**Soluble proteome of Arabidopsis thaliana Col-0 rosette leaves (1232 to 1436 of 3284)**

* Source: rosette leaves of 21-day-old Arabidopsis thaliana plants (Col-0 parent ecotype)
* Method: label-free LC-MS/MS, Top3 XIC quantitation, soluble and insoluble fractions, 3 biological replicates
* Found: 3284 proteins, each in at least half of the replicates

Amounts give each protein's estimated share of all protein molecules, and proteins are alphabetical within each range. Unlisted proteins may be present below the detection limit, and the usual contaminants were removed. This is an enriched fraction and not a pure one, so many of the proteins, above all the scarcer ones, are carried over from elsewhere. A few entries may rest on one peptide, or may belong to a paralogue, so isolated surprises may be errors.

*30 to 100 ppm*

| gene | name | known location |
| --- | --- | --- |
| ACA8 | Calcium-transporting ATPase 8, plasma membrane-type | cell membrane |
| ACLB-1 | ATP-citrate synthase beta chain protein 1 | cytoplasm and cytosol |
| ACX4 | Acyl-coenzyme A oxidase 4, peroxisomal | glyoxysome and peroxisome |
| AER | NADPH-dependent oxidoreductase 2-alkenal reductase | cytoplasm and nucleus |
| AHASS1 | Acetolactate synthase small subunit 1, chloroplastic | plastid and chloroplast |
| ALS | Acetolactate synthase, chloroplastic | plastid and chloroplast |
| AMI1 | Amidase 1 | cytoplasm and nucleus |
| ANN4 | Annexin D4 |  |
| AOC2 | Allene oxide cyclase 2, chloroplastic | plastid and chloroplast |
| APG | GDSL esterase/lipase APG | secreted |
| APP1 | Aminopeptidase P1 | cytoplasm and cell membrane |
| ARGAH2 | Arginase 2, chloroplastic/mitochondrial | mitochondrion and plastid |
| ASPG1 | Protein ASPARTIC PROTEASE IN GUARD CELL 1 | endoplasmic reticulum |
| At1g06650 | 1-aminocyclopropane-1-carboxylate oxidase homolog 3 |  |
| At1g51650 | ATP synthase subunit epsilon, mitochondrial | mitochondrion |
| At1g62020 | Coatomer subunit alpha-1 | cytoplasm and Golgi |
| At1g78820 | EP1-like glycoprotein 1 | secreted and cell wall |
| At2g35010 | Thioredoxin O1, mitochondrial | mitochondrion |
| At2g37990 | Ribosome biogenesis regulatory protein homolog | nucleus |
| At3g02760 | Histidine--tRNA ligase, cytoplasmic | cytoplasm and cytosol |
| At3g04600 | Tryptophan--tRNA ligase, cytoplasmic | cytoplasm and cytosol |
| At3g12800 | Peroxisomal 2,4-dienoyl-CoA reductase [(3E)-enoyl-CoA-producing] | peroxisome |
| At3g15980 | Coatomer subunit beta'-3 | cytoplasm and Golgi |
| At4g11175 | Translation initiation factor IF-1, chloroplastic | plastid and chloroplast |
| At4g13780 | Methionine--tRNA ligase, cytoplasmic | cytoplasm and cytosol |
| At4g24930 | Thylakoid lumenal 17.9 kDa protein, chloroplastic | plastid and chloroplast |
| At5g19240 | Uncharacterized GPI-anchored protein At5g19240 | cell membrane |
| At5g47890 | NADH dehydrogenase [ubiquinone] 1 alpha subcomplex subunit 2 | mitochondrion |
| At5g48480 | Uncharacterized protein At5g48480 |  |
| At5g66470 | GTPase ERA-like, chloroplastic | plastid and chloroplast |
| ATP4 | ATP synthase protein MI25 | mitochondrion |
| AXS2 | UDP-D-apiose/UDP-D-xylose synthase 2 | cytoplasm |
| BAM1 | Beta-amylase 1, chloroplastic | plastid and chloroplast |
| BAM2 | Beta-amylase 2, chloroplastic | plastid and chloroplast |
| BGAL8 | Beta-galactosidase 8 | secreted and extracellular space |
| BGLU18 | Beta-D-glucopyranosyl abscisate beta-glucosidase | endoplasmic reticulum |
| BIP1 | Heat shock 70 kDa protein BIP1 | endoplasmic reticulum and nucleus |
| BRO1 | Vacuolar-sorting protein BRO1 | cytoplasm and late endosome |
| BRR2A | DExH-box ATP-dependent RNA helicase DExH12 | nucleus |
| BXL4 | Beta-D-xylosidase 4 | secreted |
| BXL6 | Probable beta-D-xylosidase 6 | secreted and extracellular space |
| CAD4 | Cinnamyl alcohol dehydrogenase 4 |  |
| CCD4 | Probable carotenoid cleavage dioxygenase 4, chloroplastic | plastid and chloroplast |
| CCR1 | Cinnamoyl-CoA reductase 1 |  |
| CDI | Protein CDI | cytoplasm and cytosol |
| CESA3 | Cellulose synthase A catalytic subunit 3 [UDP-forming] | cell membrane and Golgi |
| CGS1 | Cystathionine gamma-synthase 1, chloroplastic | plastid and chloroplast |
| CHLG | Chlorophyll synthase, chloroplastic | plastid and chloroplast |
| CHLI2 | Magnesium-chelatase subunit ChlI-2, chloroplastic | plastid and chloroplast |
| COPT5 | Copper transporter 5 | membrane |
| CP31B | RNA-binding protein CP31B, chloroplastic | plastid and chloroplast |
| CSN4 | COP9 signalosome complex subunit 4 | cytoplasm and nucleus |
| CXE12 | Probable carboxylesterase 12 |  |
| CYCLASE1 | Cyclase-like protein 1 | secreted and extracellular space |
| CYTB5-C | Cytochrome B5 isoform C | endoplasmic reticulum |
| DCD | Bifunctional D-cysteine desulfhydrase/1-aminocyclopropane-1-carboxylate deaminase, mitochondrial | mitochondrion |
| DJ1A | Protein DJ-1 homolog A | cytoplasm and cytosol |
| DJ1F | DJ-1 protein homolog F |  |
| DRP1C | Phragmoplastin DRP1C | cytoplasm and cytoskeleton |
| DRP1E | Phragmoplastin DRP1E | cytoplasm and cytoskeleton |
| ECR | Very-long-chain enoyl-CoA reductase | endoplasmic reticulum |
| EGY2 | Probable zinc metalloprotease EGY2, chloroplastic | plastid and chloroplast |
| EIF4A3 | Eukaryotic initiation factor 4A-III homolog | nucleus and nucleoplasm |
| EIF4B2 | Eukaryotic translation initiation factor 4B2 | nucleus |
| EIF4B3 | Eukaryotic translation initiation factor 4B3 | nucleus |
| ENODL17 | Early nodulin-like protein 17 | cell membrane |
| ERDJ2B | DnaJ protein ERDJ2B | endoplasmic reticulum |
| FAP1 | Fatty-acid-binding protein 1 | plastid and chloroplast |
| FAX3 | Protein FATTY ACID EXPORT 3, chloroplastic | plastid and chloroplast |
| FD2 | Ferredoxin-2, chloroplastic | plastid and chloroplast |
| FIP1 | GEM-like protein 1 |  |
| FKBP17-2 | Peptidyl-prolyl cis-trans isomerase FKBP17-2, chloroplastic | plastid and chloroplast |
| FLA13 | Fasciclin-like arabinogalactan protein 13 | cell membrane |
| FTSZ2-1 | Cell division protein FtsZ homolog 2-1, chloroplastic | plastid and chloroplast |
| G6PD1 | Glucose-6-phosphate 1-dehydrogenase 1, chloroplastic | plastid and chloroplast |
| GAL1 | Galactokinase |  |
| GATC | Glutamyl-tRNA(Gln) amidotransferase subunit C, chloroplastic/mitochondrial | mitochondrion and plastid |
| GDPDL4 | Glycerophosphodiester phosphodiesterase GDPDL4 | cell membrane |
| GLCAK1 | Glucuronokinase 1 |  |
| GLN1-2 | Glutamine synthetase cytosolic isozyme 1-2 | cytoplasm |
| GPAT8 | Probable glycerol-3-phosphate acyltransferase 8 | membrane |
| GRXS17 | Monothiol glutaredoxin-S17 | cytoplasm |
| GSTF6 | Glutathione S-transferase F6 | cytoplasm and cytosol |
| HACL | 2-hydroxyacyl-CoA lyase |  |
| HXK1 | Hexokinase-1 | mitochondrion and nucleus |
| IBI1 | Aspartate--tRNA ligase 2, cytoplasmic | cytoplasm and cytosol |
| IMDH2 | 3-isopropylmalate dehydrogenase 2, chloroplastic | plastid and chloroplast |
| IPP1 | Isopentenyl-diphosphate Delta-isomerase I, chloroplastic | plastid and chloroplast |
| ISPD | 2-C-methyl-D-erythritol 4-phosphate cytidylyltransferase, chloroplastic | plastid and chloroplast |
| KAT5 | 3-ketoacyl-CoA thiolase 5, peroxisomal | peroxisome |
| LHCA6 | Photosystem I chlorophyll a/b-binding protein 6, chloroplastic | plastid and chloroplast |
| LQY1 | Protein disulfide-isomerase LQY1, chloroplastic | plastid and chloroplast |
| LYM1 | LysM domain-containing GPI-anchored protein 1 | cell membrane and secreted |
| MAP65-1 | 65-kDa microtubule-associated protein 1 | nucleus and cytoplasm |
| MENB | 1,4-dihydroxy-2-naphthoyl-CoA synthase, peroxisomal | peroxisome |
| MFP2 | Peroxisomal fatty acid beta-oxidation multifunctional protein MFP2 | glyoxysome and peroxisome |
| Mge2 | GrpE protein homolog 2, mitochondrial | mitochondrion |
| MRL1 | Pentatricopeptide repeat-containing protein MRL1, chloroplastic | plastid and chloroplast |
| MRSA2 | Peptide methionine sulfoxide reductase A2 | cytoplasm and cytosol |
| MSI4 | WD-40 repeat-containing protein MSI4 | nucleus |
| MTN1 | 5'-methylthioadenosine nucleosidase |  |
| NCL | Sodium/calcium exchanger NCL | cell membrane and vacuole |
| ndhI | NAD(P)H-quinone oxidoreductase subunit I, chloroplastic | plastid and chloroplast |
| NSF | Vesicle-fusing ATPase | cytoplasm |
| OEP163 | Outer envelope pore protein 16-3, chloroplastic/mitochondrial | plastid and chloroplast |
| OEP64 | Outer envelope protein 64, chloroplastic | plastid and chloroplast |
| OVA4 | Tryptophan--tRNA ligase, chloroplastic/mitochondrial | plastid and chloroplast |
| OXP1 | 5-oxoprolinase 1 | cytoplasm |
| P5CSB | Delta-1-pyrroline-5-carboxylate synthase B |  |
| P80828 | 54 kDa cell wall protein | secreted and cell wall |
| PAF1 | Proteasome subunit alpha type-1-A | cytoplasm and nucleus |
| PBG1 | Proteasome subunit beta type-4 | cytoplasm and nucleus |
| PDIL2-3 | Protein disulfide-isomerase 2-3 | endoplasmic reticulum |
| PER12 | Peroxidase 12 | secreted and vacuole |
| PER42 | Peroxidase 42 | secreted |
| PFD5 | Prefoldin subunit 5 | cytoplasm and nucleus |
| PFP-ALPHA2 | Pyrophosphate--fructose 6-phosphate 1-phosphotransferase subunit alpha 2 | cytoplasm |
| PFP-BETA2 | Pyrophosphate--fructose 6-phosphate 1-phosphotransferase subunit beta 2 | cytoplasm |
| PIP2-2 | Aquaporin PIP2-2 | cell membrane |
| PMDH1 | Malate dehydrogenase 1, peroxisomal | peroxisome |
| PNSL2 | Photosynthetic NDH subunit of lumenal location 2, chloroplastic | plastid and chloroplast |
| PP2AA1 | Serine/threonine-protein phosphatase 2A 65 kDa regulatory subunit A alpha isoform | cytoplasm and cytosol |
| PP2AA2 | Serine/threonine-protein phosphatase 2A 65 kDa regulatory subunit A beta isoform | cytoplasm and cytosol |
| PPD1 | PsbP domain-containing protein 1, chloroplastic | plastid and chloroplast |
| PPD3 | PsbP domain-containing protein 3, chloroplastic | plastid and chloroplast |
| PPDK | Pyruvate, phosphate dikinase 1, chloroplastic | plastid and chloroplast |
| PRF2 | Profilin-2 | cytoplasm and cytoskeleton |
| PSAK | Photosystem I reaction center subunit psaK, chloroplastic | plastid and chloroplast |
| PTAC5 | Protein disulfide isomerase pTAC5, chloroplastic | plastid and chloroplast |
| PUR5 | Phosphoribosylformylglycinamidine cyclo-ligase, chloroplastic | plastid and chloroplast |
| PVA13 | Vesicle-associated protein 1-3 | endoplasmic reticulum |
| PXM16 | Insulin-degrading enzyme-like 1, peroxisomal | peroxisome |
| RANBP1A | Ran-binding protein 1 homolog a | nucleus and nuclear pore complex |
| RBP45A | Polyadenylate-binding protein RBP45A | nucleus |
| RHON1 | Rho-N domain-containing protein 1, chloroplastic | plastid and chloroplast |
| RPL27AB | Large ribosomal subunit protein uL15y |  |
| RPL30B | Large ribosomal subunit protein eL30y |  |
| RPL7AA | Large ribosomal subunit protein eL8z |  |
| rpoA | DNA-directed RNA polymerase subunit alpha | plastid and chloroplast |
| rpoC1 | DNA-directed RNA polymerase subunit beta' | plastid and chloroplast |
| RPS15AA | Small ribosomal subunit protein uS8z/uS8w | cytoplasm |
| RPS19A | Small ribosomal subunit protein eS19z |  |
| RPS7B | Small ribosomal subunit protein eS7y |  |
| SAR1B | Small COPII coat GTPase SAR1B | endoplasmic reticulum and Golgi |
| SBE2.2 | 1,4-alpha-glucan-branching enzyme 2-2, chloroplastic/amyloplastic | plastid and chloroplast |
| SCPL46 | Serine carboxypeptidase-like 46 | secreted |
| SEC24A | Protein transport protein SEC24 A | cytoplasmic vesicle and copii-coated vesicle membrane |
| SKD1 | Protein SUPPRESSOR OF K(+) TRANSPORT GROWTH DEFECT 1 | cytoplasm and nucleus |
| SKL1 | Probable inactive shikimate kinase like 1, chloroplastic | plastid and chloroplast |
| SLY1 | SEC1 family transport protein SLY1 |  |
| SMT1 | Cycloartenol-C-24-methyltransferase |  |
| SR34 | Serine/arginine-rich-splicing factor SR34 | nucleus and nucleoplasm |
| TATB | Sec-independent protein translocase protein TATB, chloroplastic | plastid and chloroplast |
| TIC56 | Protein TIC 56, chloroplastic | plastid and chloroplast |
| TMN9 | Transmembrane 9 superfamily member 9 | endosome membrane and Golgi |
| TOC33 | Translocase of chloroplast 33, chloroplastic | plastid and chloroplast |
| TOM5 | Mitochondrial import receptor subunit TOM5 homolog | mitochondrion |
| TSA1 | Tryptophan synthase alpha chain, chloroplastic | plastid and chloroplast |
| UBC36 | Ubiquitin-conjugating enzyme E2 36 |  |
| VEP1 | 3-oxo-Delta(4,5)-steroid 5-beta-reductase |  |
| VHA-G2 | V-type proton ATPase subunit G2 | vacuole |
| VLN4 | Villin-4 | cytoplasm and cytoskeleton |
| XK2 | Xylulose kinase 2 | cytoplasm |
| XTH7 | Probable xyloglucan endotransglucosylase/hydrolase protein 7 | secreted and cell wall |

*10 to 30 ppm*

| gene | description | known location |
| --- | --- | --- |
| ABC1K1 | Protein ACTIVITY OF BC1 COMPLEX KINASE 1, chloroplastic | plastid and chloroplast |
| ABCI8 | Iron-sulfur cluster assembly SufBD family protein ABCI8, chloroplastic | plastid and chloroplast |
| ACX1 | Peroxisomal acyl-coenzyme A oxidase 1 | peroxisome |
| At1g30630 | Coatomer subunit epsilon-1 | cytoplasm and Golgi |
| At2g17340 | Damage-control phosphatase At2g17340 |  |
| At3g03980 | NADPH-dependent aldehyde reductase-like protein, chloroplastic | plastid and chloroplast |
| At3g15020 | Malate dehydrogenase 2, mitochondrial | mitochondrion |
| At4g08520 | Coatomer subunit zeta-3 | cytoplasm and Golgi |
| At5g08650 | Translation factor GUF1 homolog, chloroplastic | plastid and chloroplast |
| At5g38830 | Cysteine--tRNA ligase 2, cytoplasmic | cytoplasm and cytosol |
| ATTI3 | Defensin-like protein 194 | secreted |
| BGLU44 | Beta-glucosidase 44 | secreted |
| BIP2 | Heat shock 70 kDa protein BIP2 | endoplasmic reticulum and nucleus |
| BXL7 | Probable beta-D-xylosidase 7 | secreted and extracellular space |
| FAH | Fumarylacetoacetase |  |
| GAMMACA3 | Gamma carbonic anhydrase 3, mitochondrial | mitochondrion |
| GASA1 | Gibberellin-regulated protein 1 | secreted |
| GC1 | Epimerase family protein SDR39U1 homolog, chloroplastic | plastid and chloroplast |
| GLPK | Glycerol kinase | cytoplasm and cytosol |
| HO1 | Heme oxygenase 1, chloroplastic | plastid and chloroplast |
| HSK | Homoserine kinase | plastid and chloroplast |
| KNAT4 | Homeobox protein knotted-1-like 4 | nucleus |
| LPA2 | Protein LPA2 | plastid and chloroplast |
| LPA3 | Protein LPA3 | plastid and chloroplast |
| MIRO1 | Mitochondrial Rho GTPase 1 | mitochondrion |
| MKK2 | Mitogen-activated protein kinase kinase 2 |  |
| MMT1 | Methionine S-methyltransferase | cytoplasm |
| PCS1 | Glutathione gamma-glutamylcysteinyltransferase 1 |  |
| PDIL1-3 | Protein disulfide isomerase-like 1-3 | endoplasmic reticulum |
| PLSP1 | Chloroplast processing peptidase | plastid and chloroplast |
| PMI1 | Protein PLASTID MOVEMENT IMPAIRED 1 | cytoplasm |
| RPL24A | Large ribosomal subunit protein eL24z |  |
| RPS16A | Small ribosomal subunit protein uS9z |  |
| SBT1.8 | Subtilisin-like protease SBT1.8 | secreted |
| SCPL49 | Serine carboxypeptidase-like 49 | secreted |
| TIR | Toll/interleukin-1 receptor-like protein | cytoplasm |
| TOL1 | TOM1-like protein 1 | membrane |
| TOM40-1 | Mitochondrial import receptor subunit TOM40-1 | mitochondrion |
| UGT78D1 | Flavonol-3-O-rhamnosyltransferase |  |
| UXS3 | UDP-glucuronic acid decarboxylase 3 | cytoplasm |
| VIP1 | Inositol hexakisphosphate and diphosphoinositol-pentakisphosphate kinase VIP1 | cytoplasm and cytosol |